**UBL3 Ubiquitin-like protein 3, Bos taurus**

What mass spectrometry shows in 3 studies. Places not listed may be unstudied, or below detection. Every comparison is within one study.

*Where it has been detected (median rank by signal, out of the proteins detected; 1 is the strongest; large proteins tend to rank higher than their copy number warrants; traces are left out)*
* milk somatic cells	#1000 of 1500 (1 study)
* kidney	#3400 of 5200 (1 study)

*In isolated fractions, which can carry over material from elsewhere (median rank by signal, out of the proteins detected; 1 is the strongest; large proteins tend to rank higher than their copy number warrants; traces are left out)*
* rod outer segments, membranes	#430 of 2900 (1 study)